Rorc (Nuclear receptor ROR-gamma) in Mus musculus

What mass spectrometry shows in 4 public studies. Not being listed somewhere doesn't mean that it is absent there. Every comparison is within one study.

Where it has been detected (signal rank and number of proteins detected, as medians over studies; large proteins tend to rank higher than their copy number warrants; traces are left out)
γδT17 cells | rank 2900 of 6100 (1 study)
T cells | rank 3500 of 6100 (1 study)

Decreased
wild-type C. rodentium-attached cells (6 dpi) vs uninfected [EpCAM+ colonic epithelial cells sorted from distal colon of C57BL/6 mice]: 2.6× (n=3)
CRM12 C. rodentium-attached cells (6 dpi) vs uninfected [EpCAM+ colonic epithelial cells sorted from distal colon of C57BL/6 mice]: 2.6× (n=3)
IL-1β and IL-23 (psoriatic) vs IL-7 alone (homeostatic) [in vitro-expanded IL-17-producing γδ T cells from mouse lymph nodes]: 1.5× (n=12)

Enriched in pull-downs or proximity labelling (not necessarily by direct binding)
anti-PER2 immunoprecipitation vs IgG control, wild-type extract [immunoprecipitates from liver nuclear extracts of mice]: 3.4× (n=2)
anti-PER2 immunoprecipitation from wild-type vs Per1/2 knockout extract [immunoprecipitates from liver nuclear extracts of mice]: 2.2× (n=2)